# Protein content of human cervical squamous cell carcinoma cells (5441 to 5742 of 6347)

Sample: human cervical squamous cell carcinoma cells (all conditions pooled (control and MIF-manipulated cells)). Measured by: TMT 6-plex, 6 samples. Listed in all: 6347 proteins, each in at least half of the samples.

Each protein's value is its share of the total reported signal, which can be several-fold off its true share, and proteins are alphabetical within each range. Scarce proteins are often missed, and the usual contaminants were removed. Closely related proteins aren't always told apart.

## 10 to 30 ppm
AC068533.4; ADCY6 (Adenylate cyclase type 6); AGFG2 (Arf-GAP domain and FG repeat-containing protein 2); AGTRAP (Type-1 angiotensin II receptor-associated protein); AHCYL2 (Adenosylhomocysteinase 3); AKR1C1 (Aldo-keto reductase family 1 member C1); ALDOC (Fructose-bisphosphate aldolase C); ANAPC16 (Anaphase-promoting complex subunit 16); ANKH (Mineralization regulator ANKH).
AP4S1; AP5B1 (AP-5 complex subunit beta-1); ARHGEF12 (Rho guanine nucleotide exchange factor 12); ARID2 (AT-rich interactive domain-containing protein 2); ASB3 (Ankyrin repeat and SOCS box protein 3); ASXL2 (Putative Polycomb group protein ASXL2); ATF1 (Cyclic AMP-dependent transcription factor ATF-1); ATP11C (Phospholipid-transporting ATPase IG); ATP13A3.
AVL9 (Late secretory pathway protein AVL9 homolog); B4GALT5 (Beta-1,4-galactosyltransferase 5); BAG4 (BAG family molecular chaperone regulator 4); BBS7 (BBSome complex member BBS7); BCL9L (B-cell CLL/lymphoma 9-like protein); BCOR (BCL-6 corepressor); BET1L (BET1-like protein); BICD1 (Protein bicaudal D homolog 1); BLOC1S4 (Biogenesis of lysosome-related organelles complex 1 subunit 4).
BTN2A1 (Butyrophilin subfamily 2 member A1); BUD23; C12orf43; C14orf119 (Uncharacterized protein C14orf119); C3orf33 (Protein C3orf33); CASC3 (Protein CASC3); CCDC106 (Coiled-coil domain-containing protein 106); CDC42BPG (Serine/threonine-protein kinase MRCK gamma); CDC45 (Cell division control protein 45 homolog).
CENPV (Centromere protein V); CEP152 (Centrosomal protein of 152 kDa); CFDP1 (Craniofacial development protein 1); CLK1 (Dual specificity protein kinase CLK1); CNOT7 (CCR4-NOT transcription complex subunit 7); COL4A5 (Collagen alpha-5(IV) chain); COX11 (Cytochrome c oxidase assembly protein COX11, mitochondrial); CSNK1G3 (Casein kinase I isoform gamma-3); CTU2.
CUL7; D2HGDH (D-2-hydroxyglutarate dehydrogenase, mitochondrial); DCTN6 (Dynactin subunit 6); DDAH2 (Putative hydrolase DDAH2); DDX19B; DEGS1; DENND4A; DERPC (Decreased expression in renal and prostate cancer protein); DGUOK (Deoxyguanosine kinase, mitochondrial).
DHX33 (ATP-dependent RNA helicase DHX33); DOCK11; DOCK9; DPAGT1 (UDP-N-acetylglucosamine--dolichyl-phosphate N-acetylglucosaminephosphotransferase); DPF1 (Zinc finger protein neuro-d4); DPH2 (2-(3-amino-3-carboxypropyl)histidine synthase subunit 2); DPY19L4 (Probable C-mannosyltransferase DPY19L4); DSCC1 (Sister chromatid cohesion protein DCC1); DST.
DVL3 (Segment polarity protein dishevelled homolog DVL-3); E4F1 (Transcription factor E4F1); EAPP (E2F-associated phosphoprotein); EIF1; EIF1B (Eukaryotic translation initiation factor 1b); EIF3G (Eukaryotic translation initiation factor 3 subunit G); EIF5A2 (Eukaryotic translation initiation factor 5A-2); EPG5 (Ectopic P granules protein 5 homolog); ERBB3 (Receptor tyrosine-protein kinase erbB-3).
EREG (Proepiregulin); EVI5L (EVI5-like protein); FAM83G; FANCG (Fanconi anemia group G protein); FBXL6 (F-box/LRR-repeat protein 6); FBXO44; FBXO9 (F-box only protein 9); FERMT1 (Fermitin family homolog 1); FGD1 (FYVE, RhoGEF and PH domain-containing protein 1).
FGF2 (Fibroblast growth factor 2); FHL3 (Four and a half LIM domains protein 3); FIRRM (FIGNL1-interacting regulator of recombination and mitosis); FMNL1 (Formin-like protein 1); FUNDC1 (FUN14 domain-containing protein 1); GATAD2A (Transcriptional repressor p66-alpha); GFOD2 (Glucose-fructose oxidoreductase domain-containing protein 2); GK2 (Glycerol kinase 2); GLMP (Glycosylated lysosomal membrane protein).
GOLT1B (Vesicle transport protein GOT1B); GSS; HAUS1 (HAUS augmin-like complex subunit 1); HAUS4 (HAUS augmin-like complex subunit 4); HK2 (Hexokinase-2); HMGA1 (High mobility group protein HMG-I/HMG-Y); HMGN1 (Non-histone chromosomal protein HMG-14); HNRNPL; HYI.
HYKK (Hydroxylysine kinase); IFIT1 (Antiviral innate immune response effector IFIT1); IFRD2 (Interferon-related developmental regulator 2); IFT22 (Intraflagellar transport protein 22 homolog); IFT43 (Intraflagellar transport protein 43 homolog); ISG20L2 (Interferon-stimulated 20 kDa exonuclease-like 2); ITGA5 (Integrin alpha-5); ITM2C (Integral membrane protein 2C); KANSL2.
KANSL3 (KAT8 regulatory NSL complex subunit 3); KBTBD4 (Kelch repeat and BTB domain-containing protein 4); KDELR1 (ER lumen protein-retaining receptor 1); KDM2B (Lysine-specific demethylase 2B); KLHDC10 (Kelch domain-containing protein 10); KLHL26 (Kelch-like protein 26); KNSTRN (Small kinetochore-associated protein); LAGE3 (EKC/KEOPS complex subunit LAGE3); LCMT2 (tRNA wybutosine-synthesizing protein 4).
LMCD1 (LIM and cysteine-rich domains protein 1); LRRC1 (Leucine-rich repeat-containing protein 1); LUC7L (Putative RNA-binding protein Luc7-like 1); MAFF (Transcription factor MafF); MANBA; MAPK4 (Mitogen-activated protein kinase 4); MARVELD2 (MARVEL domain-containing protein 2); MBIP (MAP3K12-binding inhibitory protein 1); MBNL3 (Muscleblind-like protein 3).
MBTPS1 (Membrane-bound transcription factor site-1 protease); MECR (Enoyl-[acyl-carrier-protein] reductase, mitochondrial); MED10 (Mediator of RNA polymerase II transcription subunit 10); MFN1 (Mitofusin-1); MFSD1 (Lysosomal dipeptide transporter MFSD1); MFSD6 (Major facilitator superfamily domain-containing protein 6); MIB1 (E3 ubiquitin-protein ligase MIB1); MICA (MHC class I polypeptide-related sequence A); MICALL2 (MICAL-like protein 2).
MICOS13; MON1B (Vacuolar fusion protein MON1 homolog B); MPP7 (MAGUK p55 subfamily member 7); MPZL2 (Myelin protein zero-like protein 2); MRC2 (C-type mannose receptor 2); MRGBP (MRG/MORF4L-binding protein); MRM1 (rRNA methyltransferase 1, mitochondrial); MRTFA; MT-ND5 (NADH-ubiquinone oxidoreductase chain 5).
MTBP (Mdm2-binding protein); MTHFSD (Methenyltetrahydrofolate synthase domain-containing protein); MVB12A (Multivesicular body subunit 12A); MYO1F (Unconventional myosin-If); MYO9A (Unconventional myosin-IXa); NAA30 (N-alpha-acetyltransferase 30); NAGPA (N-acetylglucosamine-1-phosphodiester alpha-N-acetylglucosaminidase); NCK2 (Cytoplasmic protein NCK2); NCOR2 (Nuclear receptor corepressor 2).
NEDD4L (E3 ubiquitin-protein ligase NEDD4-like); NFIC (Nuclear factor 1 C-type); NFYB; NHERF2 (Na(+)/H(+) exchange regulatory cofactor NHE-RF2); NHSL1 (NHS-like protein 1); NOL8 (Nucleolar protein 8); NPM1; NR1H2 (Oxysterols receptor LXR-beta); NR2F1 (COUP transcription factor 1).
NR4A1; NRAS (GTPase NRas); NRDE2 (Nuclear exosome regulator NRDE2); NSD3 (Histone-lysine N-methyltransferase NSD3); NUMA1 (Nuclear mitotic apparatus protein 1); NUP42 (Nucleoporin NUP42); OSGEPL1 (tRNA N6-adenosine threonylcarbamoyltransferase, mitochondrial); P3H2 (Prolyl 3-hydroxylase 2); PABPC1L (Polyadenylate-binding protein 1-like).
PASK (PAS domain-containing serine/threonine-protein kinase); PBLD (Phenazine biosynthesis-like domain-containing protein); PCCA (Propionyl-CoA carboxylase alpha chain, mitochondrial); PCGF6 (Polycomb group RING finger protein 6); PCYOX1L (Prenylcysteine oxidase 1-like); PDCL (Phosducin-like protein); PDZD11 (PDZ domain-containing protein 11); PGS1 (CDP-diacylglycerol--glycerol-3-phosphate 3-phosphatidyltransferase, mitochondrial); PIGN.
PIP4K2A (Phosphatidylinositol 5-phosphate 4-kinase type-2 alpha); PMM1 (Phosphomannomutase 1); POLE4 (DNA polymerase epsilon subunit 4); POLRMT (DNA-directed RNA polymerase, mitochondrial); POMK; POT1 (Protection of telomeres protein 1); POU2F1 (POU domain, class 2, transcription factor 1); PRKAG2 (5'-AMP-activated protein kinase subunit gamma-2); PRKAR1B (cAMP-dependent protein kinase type I-beta regulatory subunit).
PRMT7 (Protein arginine N-methyltransferase 7); PRR5L (Proline-rich protein 5-like); QARS; R3HDM1 (R3H domain-containing protein 1); RAB3A (Ras-related protein Rab-3A); RAB6A (Ras-related protein Rab-6A); RABEPK (Rab9 effector protein with kelch motifs); RAD51C (DNA repair protein RAD51 homolog 3); RAD54B (DNA repair and recombination protein RAD54B).
RASAL2 (Ras GTPase-activating protein nGAP); RBM15B (Putative RNA-binding protein 15B); RECQL5 (ATP-dependent DNA helicase Q5); RFXANK (DNA-binding protein RFXANK); RGPD3; RHOB (Rho-related GTP-binding protein RhoB); RIPOR1 (Rho family-interacting cell polarization regulator 1); RLF (Zinc finger protein Rlf); RNF168 (E3 ubiquitin-protein ligase RNF168).
RPF1 (Ribosome production factor 1); RPL36A; RPP14 (Ribonuclease P protein subunit p14); RRAGA (Ras-related GTP-binding protein A); SBF2 (Myotubularin-related protein 13); SCRN3 (Secernin-3); SCYL3 (Protein-associating with the carboxyl-terminal domain of ezrin); SDCBP; SECTM1 (Secreted and transmembrane protein 1).
SELENBP1 (Methanethiol oxidase); SETD1A (Histone-lysine N-methyltransferase SETD1A); SETD6 (N-lysine methyltransferase SETD6); SH3GL2 (Endophilin-A1); SIKE1 (Suppressor of IKBKE 1); SINHCAF (SIN3-HDAC complex-associated factor); SIRT7 (NAD-dependent protein deacetylase sirtuin-7); SLC12A7 (Solute carrier family 12 member 7); SLC30A9 (Proton-coupled zinc antiporter SLC30A9, mitochondrial).
SLC35A1 (CMP-sialic acid transporter); SLC4A7 (Sodium bicarbonate cotransporter 3); SLC5A6 (Sodium-dependent multivitamin transporter); SLC6A11 (Sodium- and chloride-dependent GABA transporter 3); SNRNP48 (U11/U12 small nuclear ribonucleoprotein 48 kDa protein); SNX14 (Sorting nexin-14); SORBS1 (Sorbin and SH3 domain-containing protein 1); SORL1 (Sortilin-related receptor); SOS2 (Son of sevenless homolog 2).
SRP19 (Signal recognition particle 19 kDa protein); SS18L2 (SS18-like protein 2); STBD1 (Starch-binding domain-containing protein 1); STIM2; SVEP1; SYDE1 (Rho GTPase-activating protein SYDE1); SYNE1 (Nesprin-1); TACC2 (Transforming acidic coiled-coil-containing protein 2); TACSTD2 (Tumor-associated calcium signal transducer 2).
TAF10 (Transcription initiation factor TFIID subunit 10); TATDN3 (Deoxyribonuclease TATDN3); TBC1D2 (TBC1 domain family member 2A); TBC1D22A (TBC1 domain family member 22A); TCEA2 (Transcription elongation factor A protein 2); TCTN3; TDRD3; TEX2 (Testis-expressed protein 2); TFPT (TCF3 fusion partner).
THG1L (Probable tRNA(His) guanylyltransferase); TIMM21 (Mitochondrial import inner membrane translocase subunit Tim21); TLK2 (Serine/threonine-protein kinase tousled-like 2); TMEM104 (Transmembrane protein 104); TMEM120A; TMEM126B (Complex I assembly factor TMEM126B, mitochondrial); TMEM68 (DGAT1/2-independent enzyme synthesizing storage lipids); TMOD2 (Tropomodulin-2); TNIP1 (TNFAIP3-interacting protein 1).
TOR2A (Torsin-2A); TPD52L1; TPRA1 (Transmembrane protein adipocyte-associated 1); TRAF4 (TNF receptor-associated factor 4); TRANK1; TRMT13 (tRNA:m(4)X modification enzyme TRM13 homolog); TRMT61A (tRNA (adenine(58)-N(1))-methyltransferase catalytic subunit TRMT61A); TSC22D1 (TSC22 domain family protein 1); TSC22D3 (TSC22 domain family protein 3).
TSEN54 (tRNA-splicing endonuclease subunit Sen54); TSKU (Tsukushi); TTK (Dual specificity protein kinase TTK); TUBAL3 (Tubulin alpha chain-like 3); TUBB4A; UBE2E3 (Ubiquitin-conjugating enzyme E2 E3); UBE2G2 (Ubiquitin-conjugating enzyme E2 G2); UBE2J1 (Ubiquitin-conjugating enzyme E2 J1); USP16 (Ubiquitin carboxyl-terminal hydrolase 16).
USP6NL; UTP3 (Something about silencing protein 10); UVRAG (UV radiation resistance-associated gene protein); VMP1 (Vacuole membrane protein 1); WDR37; WDR41 (WD repeat-containing protein 41); WDR54 (WD repeat-containing protein 54); WDR59 (GATOR2 complex protein WDR59); WHR1 (Winged helix repair factor 1).
YTHDF1 (YTH domain-containing family protein 1); ZDHHC5 (Palmitoyltransferase ZDHHC5); ZDHHC6 (Palmitoyltransferase ZDHHC6); ZFP3 (Zinc finger protein 3 homolog); ZFP36L1 (mRNA decay activator protein ZFP36L1); ZFYVE1; ZHX1 (Zinc fingers and homeoboxes protein 1); ZKSCAN8 (Zinc finger protein with KRAB and SCAN domains 8); ZMYM1 (Zinc finger MYM-type protein 1).
ZNF106; ZNF629 (Zinc finger protein 629); ZNF639 (Zinc finger protein 639); ZNF800 (Zinc finger protein 800); ZWINT (Outer kinetochore KNL1 complex subunit ZWINT).